**PRPF31 – U4/U6 small nuclear ribonucleoprotein Prp31 in Homo sapiens (entries 1 to 281 of 844)**

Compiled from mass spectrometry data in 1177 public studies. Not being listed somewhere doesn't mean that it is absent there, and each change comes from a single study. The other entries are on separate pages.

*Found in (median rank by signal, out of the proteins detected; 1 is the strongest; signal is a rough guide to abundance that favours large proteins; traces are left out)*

• epithelial cells  rank 280 of 2900 (1 study)
• HLE-B3 cells  rank 410 of 4600 (1 study)
• brain organoids (Homo sapiens with Oropouche virus)  rank 490 of 5200 (1 study)
• fibroblasts (Homo sapiens with Human betaherpesvirus 5)  rank 720 of 6900 (1 study)
• Hep3B2.1-7 cells  rank 760 of 6600 (1 study)
• B-ALL cells  rank 420 of 1800 (1 study)
• SCaBER cells  rank 720 of 5400 (1 study)
• medulloblastoma tumor  rank 910 of 8300 (1 study)
• MCF7 and T47D cells  rank 880 of 7400 (1 study)
• iPSC-derived neuronal cells  rank 910 of 7600 (1 study)
• KYSE-270 cells  rank 950 of 8300 (1 study)
• cancer cell lines  rank 870 of 6900 (2 studies, 750 to 1000)
• OVCAR-3 cells  rank 900 of 7300 (3 studies, 860 to 1100)
• ovarian clear cell carcinoma cells  rank 830 of 6100 (1 study)
• NIH:OVCAR-3 cells  rank 750 of 4900 (1 study)
• TIG-3 cells  rank 880 of 6700 (1 study)
• urothelial tumoroids  rank 670 of 3800 (1 study)
• skin tumor  rank 880 of 6500 (1 study)
• Burkitt lymphoma tumor  rank 770 of 4900 (1 study)
• SNU-C5 cells (Homo sapiens with Escherichia coli)  rank 1100 of 9100 (1 study)
• giant cell tumor of bone cells  rank 940 of 7000 (1 study)
• Merkel cell carcinoma xenograft tumor (Homo sapiens with Mus musculus)  rank 1200 of 11000 (1 study)
• MEL202 R625G-DEG cells  rank 1000 of 7900 (1 study)
• urothelial tumor cells  rank 700 of 3700 (1 study)
• NALM-6 cells  rank 1000 of 8100 (1 study)
• TEX cells  rank 950 of 6800 (1 study)
• SNU-C5 cells  rank 1000 of 8000 (1 study)
• osteosarcoma cells  rank 980 of 7100 (1 study)
• HEK293 Flp-In cells  rank 1100 of 8400 (1 study)
• Huh7 cells (Homo sapiens with SARS coronavirus)  rank 940 of 6500 (1 study)
• CD34+ hematopoietic stem/progenitor cells  rank 980 of 7000 (1 study)
• melanoma  rank 1000 of 7300 (3 studies, 890 to 2100)
• iPSC-derived neural cells  rank 1100 of 8300 (1 study)
• VL-17A cells  rank 920 of 6100 (1 study)
• medulloblastoma  rank 1000 of 7700 (2 studies, 880 to 1200)
• KM12C cells  rank 990 of 6800 (1 study)
• Ewing sarcoma cells  rank 1000 of 7300 (1 study)
• MD55A3 cells  rank 1100 of 7700 (1 study)
• VCaP cells  rank 960 of 6300 (2 studies, 850 to 1100)
• U1 cells (Homo sapiens with Human immunodeficiency virus 1)  rank 980 of 6400 (1 study)
• NCI-H660 cells  rank 1200 of 9500 (1 study)
• embryonic stem cells  rank 1000 of 7100 (6 studies, 830 to 1600)
• KM12SM cells  rank 1000 of 6700 (1 study)
• neurons  rank 960 of 5800 (1 study)
• CD4+ T cells  rank 1100 of 7700 (3 studies, 710 to 1600)
• PeTa cells  rank 770 of 3700 (1 study)
• peripheral blood AML blasts  rank 960 of 5500 (1 study)
• double-positive cells  rank 990 of 5800 (1 study)
• neural stem cells  rank 1200 of 8400 (2 studies, 940 to 1500)
• 293T cells (Homo sapiens with Severe acute respiratory syndrome coronavirus 2)  rank 1100 of 7600 (1 study)
• CD8+ CAR-T cells  rank 1100 of 6400 (1 study)
• SH-SY5Y cells  rank 1100 of 7100 (15 studies, middle half 980 to 1300)
• acute myeloid leukemia cells  rank 880 of 4300 (1 study)
• memory T cells  rank 1000 of 5500 (1 study)
• cervical squamous cell carcinoma cells  rank 1100 of 6300 (1 study)
• urothelial cells (Homo sapiens with BK polyomavirus)  rank 1200 of 7500 (1 study)
• N/TERT-1 keratinocytes  rank 1100 of 6900 (1 study)
• KM12 cells  rank 1000 of 5500 (2 studies, 980 to 1100)
• testis  rank 1100 of 5700 (1 study)
• OV231 cells  rank 1200 of 7200 (1 study)
• CD4+ CAR-T cells  rank 990 of 5100 (1 study)
• urothelial cells  rank 1200 of 7500 (1 study)
• umbilical vein endothelial cells  rank 1000 of 5600 (4 studies, 1000 to 1400)
• naive T cells  rank 1000 of 5400 (1 study)
• hESC-derived organoids  rank 1200 of 7200 (1 study)
• TT cells  rank 1300 of 8100 (1 study)
• iPSC-derived cardiac cells  rank 1200 of 6800 (1 study)
• HMy2.C1R cells  rank 1200 of 7700 (1 study)
• CHME3 cells  rank 870 of 3800 (1 study)
• LNCaP AI cells  rank 1200 of 6700 (1 study)
• A549 cells (Homo sapiens with Human adenovirus C serotype 5)  rank 1100 of 5600 (1 study)
• MFM223 and MDA-MB-231 cells  rank 1200 of 6900 (1 study)
• OPM-2 cells  rank 1300 of 8100 (1 study)
• neural progenitor cells  rank 1100 of 5700 (5 studies, 630 to 1400)
• metastatic pancreatic ductal adenocarcinoma tumor  rank 1200 of 7000 (1 study)
• 1BR3-hTERT cells  rank 1200 of 7400 (1 study)
• WaGa cells (Homo sapiens with Merkel cell polyomavirus)  rank 930 of 4200 (1 study)
• H4 cells  rank 1000 of 5100 (1 study)
• A549-ACE2 cells  rank 1100 of 5700 (3 studies, 1000 to 2600)
• CHP-212 cells  rank 640 of 1900 (1 study)
• HCCLM3 cells  rank 1100 of 5800 (1 study)
• cortical organoids  rank 1000 of 4900 (4 studies, 820 to 2000)
• lymphoma cell lines  rank 1400 of 9100 (1 study)
• skin organoid epidermis  rank 1200 of 7100 (1 study)
• AMO-1 cells  rank 930 of 3900 (2 studies, 860 to 1000)
• MKL-1 cells (Homo sapiens with Merkel cell polyomavirus)  rank 930 of 3900 (1 study)
• SD-1 cells  rank 1100 of 5700 (1 study)
• astrocytes (Homo sapiens with Human immunodeficiency virus 1 with Severe acute respiratory syndrome coronavirus 2)  rank 1100 of 5600 (1 study)
• SK-MEL-147 cells  rank 1300 of 8000 (1 study)
• EOL-1 cells  rank 1100 of 5900 (1 study)
• HAP1 cells  rank 1300 of 7000 (12 studies, middle half 990 to 1400)
• osteoblasts  rank 1300 of 7100 (1 study)
• T-ALL cells  rank 1000 of 4800 (2 studies, 810 to 1300)
• mobilized peripheral blood CD34+ cells  rank 1400 of 8300 (1 study)
• SET-2 cells  rank 1200 of 5900 (1 study)
• RC-K8 cells  rank 1400 of 7800 (1 study)
• A2780 cells  rank 1200 of 6100 (4 studies, 1100 to 1500)
• PLB-985 cells  rank 1200 of 5900 (1 study)
• QBI-293 cells  rank 1300 of 7000 (1 study)
• LP-1 cells  rank 1400 of 8100 (1 study)
• Hs 578T cells  rank 1200 of 5600 (2 studies, 780 to 1500)
• chronic lymphocytic leukemia cells  rank 960 of 3800 (3 studies, 780 to 1100)
• prostate cancer cells  rank 1300 of 7100 (3 studies, 1100 to 1700)
• MCF7-TR cells  rank 870 of 3100 (1 study)
• tumor  rank 1200 of 6200 (1 study)
• Flp-In 293 cells  rank 1400 of 7700 (1 study)
• RD cells  rank 1400 of 7700 (2 studies, 1100 to 1600)
• HSMM-C3 cells  rank 1000 of 4100 (1 study)
• CD4+CCR6+ T cells  rank 1100 of 5000 (1 study)
• BLM cells  rank 1400 of 7700 (1 study)
• MOLT-4 cells  rank 1200 of 5600 (2 studies, 1100 to 1200)
• peripheral blood leukemia cells  rank 1200 of 5600 (3 studies, 950 to 1500)
• OCI cells  rank 840 of 2900 (1 study)
• Jurkat cells  rank 1200 of 5600 (19 studies, middle half 1100 to 1400)
• SNU-423 cells  rank 1300 of 6600 (1 study)
• HSC-6 cells  rank 900 of 3200 (1 study)
• diffuse intrinsic pontine glioma cells  rank 810 of 2600 (1 study)
• EA.hy926 cells  rank 1400 of 7900 (2 studies, 1100 to 1800)
• tumor pericytes  rank 1200 of 5600 (1 study)
• iPSC-derived dopaminergic neurons  rank 1500 of 8800 (1 study)
• hematopoietic stem cells  rank 940 of 3500 (1 study)
• A375 cells  rank 1200 of 5900 (14 studies, middle half 950 to 1500)
• HL-60 cells  rank 1200 of 5500 (4 studies, 530 to 2300)
• SIG-M5 cells  rank 1200 of 5800 (1 study)
• SW480 cells  rank 1300 of 6700 (8 studies, middle half 1100 to 1700)
• HEL92.1.7 cells  rank 1200 of 5800 (1 study)
• MM.1S cells  rank 1200 of 5600 (8 studies, middle half 1100 to 1400)
• PL-21 cells  rank 1200 of 5700 (1 study)
• iPSC-derived podocytes  rank 950 of 3400 (1 study)
• OVCAR-8 cells  rank 1300 of 6000 (3 studies, 1100 to 1300)
• Calu-3 cells  rank 1400 of 7400 (2 studies, 1100 to 1700)
• SW620 cells  rank 1300 of 6500 (5 studies, 960 to 2000)
• K562 cells  rank 1300 of 5900 (23 studies, middle half 940 to 1500)
• Huh7 cells (Homo sapiens with MERS coronavirus)  rank 1400 of 6900 (1 study)
• HFFF-TERT fibroblasts  rank 1400 of 6900 (2 studies, 990 to 1700)
• ME-1 cells  rank 1200 of 5800 (1 study)
• midbrain organoids  rank 1300 of 6300 (1 study)
• Ishikawa cells  rank 1200 of 5400 (2 studies, 1000 to 1400)
• 293T cells  rank 1200 of 5400 (2 studies)
• renal proximal tubular epithelial cells (Homo sapiens with BK polyomavirus)  rank 1400 of 7500 (1 study)
• luminal progenitor cells  rank 1300 of 5800 (1 study)
• dentate gyrus  rank 1200 of 4900 (1 study)
• NCI-H1568 cells  rank 1400 of 7200 (1 study)
• renal proximal tubular epithelial cells  rank 1400 of 7500 (1 study)
• PC-3 cells  rank 1300 of 6400 (9 studies, middle half 1200 to 1400)
• SU.86.86 cells  rank 1500 of 7900 (1 study)
• AML blasts  rank 1300 of 5800 (2 studies, 1200 to 1300)
• iPSC-derived endothelial cells  rank 1400 of 6700 (1 study)
• astrocytes (Homo sapiens with Severe acute respiratory syndrome coronavirus 2)  rank 1200 of 5600 (1 study)
• GP2d cells  rank 1300 of 6200 (1 study)
• gastric cancer cell lines  rank 1500 of 7500 (1 study)
• RD cells (Homo sapiens with Enterovirus A71)  rank 860 of 2600 (1 study)
• pluripotent stem cells  rank 1300 of 5600 (1 study)
• MOLM-13 cells  rank 1300 of 5800 (3 studies, 1200 to 1500)
• endothelial colony forming cells  rank 1500 of 8300 (1 study)
• HFFF-TERT fibroblasts (Homo sapiens with Vaccinia virus)  rank 1400 of 6900 (2 studies, 1000 to 1800)
• HEL cells  rank 1300 of 5500 (1 study)
• SK-MEL-239 cells  rank 1200 of 4700 (1 study)
• SUM159PT cells  rank 1300 of 5600 (5 studies, 890 to 1800)
• low-grade serous ovarian carcinoma cell lines  rank 1300 of 5500 (1 study)
• HMC3 cells  rank 1500 of 8100 (2 studies, 1500 to 1600)
• SK-N-BE(2)-C cells  rank 1200 of 4700 (1 study)
• HT-29 cells  rank 1400 of 7100 (6 studies, 1200 to 2000)
• glioma stem cells  rank 1400 of 7000 (3 studies, 1100 to 1800)
• SK-HEP-1 cells  rank 1000 of 3600 (1 study)
• bladder cancer cell lines  rank 1200 of 4900 (1 study)
• 1321N1 cells  rank 1800 of 11000 (1 study)
• thymus  rank 960 of 3100 (1 study)
• Kasumi-1 cells  rank 1200 of 4500 (3 studies, 1100 to 1300)
• HEK293T cells (Homo sapiens with Severe acute respiratory syndrome coronavirus 2)  rank 1300 of 5200 (1 study)
• JJN-3 cells  rank 1600 of 8400 (1 study)
• LUHMES cells  rank 1200 of 4700 (2 studies, 890 to 1500)
• SF188 cells  rank 910 of 2800 (1 study)
• HEK293A cells  rank 1100 of 4400 (1 study)
• induced neurons  rank 1400 of 6700 (4 studies, 250 to 2000)
• B cells  rank 1200 of 4400 (2 studies, 1000 to 1300)
• GSC456 glioblastoma stem cells  rank 1500 of 7000 (1 study)
• H9 embryonic stem cells  rank 1200 of 4600 (1 study)
• RKO cells  rank 1300 of 5200 (9 studies, middle half 960 to 1400)
• LPS141 cells  rank 1400 of 6600 (1 study)
• CD34+ bone marrow cells  rank 1100 of 4100 (1 study)
• Calu-3 cells (Homo sapiens with Severe acute respiratory syndrome coronavirus 2)  rank 1500 of 7400 (4 studies, 990 to 1700)
• embryoid bodies  rank 1500 of 7200 (1 study)
• prostate cancer organoids  rank 1500 of 7100 (1 study)
• MDA-MB-231-LM2 cells  rank 1300 of 5600 (1 study)
• MO3.13 cells  rank 870 of 2400 (2 studies, 610 to 1100)
• A375R cells  rank 1300 of 5600 (1 study)
• endothelial cells  rank 1200 of 4300 (1 study)
• BE(2)-C cells  rank 1300 of 5400 (2 studies, 1200 to 1400)
• OV81.2 cells  rank 1500 of 7200 (1 study)
• cultured cancer cells  rank 1600 of 8300 (1 study)
• HPB-ALL cells  rank 1000 of 3200 (1 study)
• T cells  rank 1100 of 3700 (7 studies, 800 to 1800)
• HUVEC-CS cells  rank 1400 of 5900 (1 study)
• LM2 cells  rank 1500 of 7400 (1 study)
• dermal microvascular endothelial cells  rank 1500 of 6700 (2 studies, 1100 to 1800)
• lentoid bodies  rank 1700 of 8700 (1 study)
• induced pluripotent stem cells  rank 1500 of 7300 (18 studies, middle half 1100 to 1700)
• COR-L24 cells  rank 1700 of 8500 (1 study)
• MIA PaCa-2 cells  rank 1400 of 5600 (10 studies, middle half 980 to 1800)
• pancreatic duct-like organoids  rank 1300 of 5200 (2 studies)
• KMS-34 cells  rank 1200 of 4700 (1 study)
• RH36 cells  rank 1200 of 4300 (1 study)
• HPAC cells  rank 1400 of 6100 (1 study)
• DAOY cells  rank 1400 of 5900 (2 studies, 1000 to 1800)
• 22Rv1 cells  rank 1300 of 5100 (9 studies, middle half 1200 to 1500)
• SeAx cells  rank 1100 of 3500 (1 study)
• iPS cells  rank 1100 of 3400 (5 studies, 840 to 1900)
• KG-1 cells  rank 1400 of 6000 (1 study)
• cancer-associated fibroblasts  rank 1500 of 6700 (2 studies, 1400 to 1600)
• C3A cells  rank 1100 of 3400 (1 study)
• conventional CD4+ T cells  rank 1000 of 3000 (1 study)
• RPMI-8226 cells  rank 1400 of 6200 (2 studies, 1300 to 1600)
• AC16 cells  rank 1500 of 6500 (2 studies, 1300 to 1700)
• MRC-5 cells (Homo sapiens with Simian adenovirus Y25 with Severe acute respiratory syndrome coronavirus 2)  rank 1400 of 5900 (1 study)
• Huh7 cells  rank 1600 of 7200 (11 studies, middle half 1400 to 2000)
• MelJuSo cells  rank 1300 of 5000 (2 studies, 1100 to 1500)
• U-87 MG cells  rank 1600 of 7400 (3 studies, 1300 to 2500)
• RS4;11 cells  rank 1400 of 5800 (1 study)
• UT-7 cells  rank 1400 of 5900 (1 study)
• pancreatic neuroendocrine neoplasm  rank 1600 of 7000 (1 study)
• KM12L4a cells  rank 1400 of 5600 (1 study)
• ARPE-19 cells  rank 1500 of 6600 (2 studies, 1200 to 1800)
• OMM2.3 cells  rank 1100 of 3300 (1 study)
• imBMEP-A cells  rank 1100 of 3500 (1 study)
• KARPAS-45 cells  rank 1100 of 3400 (1 study)
• ML-2 cells  rank 1400 of 5800 (1 study)
• iPSC-derived microglia  rank 1500 of 6700 (2 studies, 1500 to 1600)
• colorectal cancer organoids  rank 1500 of 6200 (3 studies, 1300 to 1700)
• NCI-H929 cells  rank 1700 of 8500 (1 study)
• LNCaP cells  rank 1500 of 6000 (7 studies, 1300 to 2500)
• P12-ICHIKAWA cells  rank 1100 of 3300 (1 study)
• MRC-5 cells  rank 1300 of 4700 (2 studies, 1100 to 1500)
• LS180 cells  rank 2000 of 11000 (1 study)
• CCRF-CEM cells  rank 1200 of 3600 (1 study)
• PEER cells  rank 1100 of 3400 (1 study)
• SK-MEL-2 cells  rank 1600 of 6600 (1 study)
• SW1463 cells  rank 1800 of 8600 (1 study)
• D283 Med cells  rank 1900 of 9600 (1 study)
• A549 cells  rank 1500 of 6300 (26 studies, middle half 1300 to 1700)
• KBM-7 cells  rank 1700 of 7500 (1 study)
• regulatory T cells  rank 1100 of 3100 (1 study)
• kidney tubulointerstitium  rank 1600 of 6800 (1 study)
• C-28/I2 cells  rank 1200 of 3800 (1 study)
• trophectoderm-like cells  rank 1800 of 8600 (1 study)
• A673 cells  rank 1500 of 5900 (2 studies, 940 to 2000)
• KG-1a cells  rank 1500 of 6000 (1 study)
• HT-1080 cells  rank 1400 of 5000 (5 studies, 1200 to 2000)
• AsPC-1 cells  rank 1400 of 5300 (2 studies, 1200 to 1600)
• MV4-11 cells  rank 1500 of 6300 (6 studies, 840 to 2000)
• LOUCY cells  rank 1200 of 3600 (1 study)
• SaOS-2 cells  rank 1400 of 5400 (2 studies, 1400 to 1500)
• A549-ACE2 cells (Homo sapiens with Severe acute respiratory syndrome coronavirus 2)  rank 1500 of 5700 (3 studies, 1100 to 2800)
• liver sinusoidal endothelial cells  rank 1600 of 6800 (1 study)
• SK-MEL-28 cells  rank 1600 of 7000 (2 studies, 1400 to 1800)
• iPSC-derived myoblasts  rank 1500 of 5700 (1 study)
• HEK293T cells  rank 1400 of 5100 (48 studies, middle half 1100 to 1800)
• NB4 cells  rank 1400 of 4900 (2 studies, 1300 to 1500)
• NLF cells  rank 1200 of 3600 (1 study)
• T2 cells  rank 1300 of 4700 (1 study)
• HEK293 cells  rank 1500 of 5700 (50 studies, middle half 1200 to 1800)
• SKOV3-IP1 cells  rank 1600 of 6300 (1 study)
• ovarian tumor  rank 1700 of 7300 (3 studies, 1600 to 1800)
• telencephalic organoids  rank 1500 of 5900 (1 study)
• KCNR cells  rank 1900 of 8700 (1 study)
• OKF6/TERT1 cells  rank 1300 of 4100 (1 study)
• OCI-AML5 cells  rank 1500 of 5900 (1 study)
• leukemic stem/progenitor cells  rank 1800 of 7800 (1 study)
• BT-474 cells  rank 1500 of 5800 (4 studies, 650 to 1800)
• cerebral organoids  rank 1500 of 5700 (8 studies, middle half 1300 to 2100)
• HCT116 cells  rank 1500 of 5300 (33 studies, middle half 1300 to 1600)
• NBL-S cells  rank 1200 of 3900 (1 study)
• EGI-1 cells  rank 1500 of 5800 (1 study)
• peripheral blood mononuclear cells  rank 1500 of 5900 (5 studies, 1400 to 2200)
• A549 cells (Homo sapiens with Simian adenovirus Y25 with Severe acute respiratory syndrome coronavirus 2)  rank 1600 of 6400 (1 study)
• AGS cells  rank 1500 of 5300 (3 studies, 1400 to 1500)
• pluripotent stem cell-derived neurons  rank 1300 of 4100 (1 study)
• U2OS cells  rank 1500 of 5200 (18 studies, middle half 1300 to 1900)
• SW480 and SW620 cells  rank 1200 of 3700 (1 study)
• MCF-7 cells  rank 1400 of 4600 (31 studies, middle half 1100 to 1500)
• patient-derived tumoroids  rank 1700 of 6600 (1 study)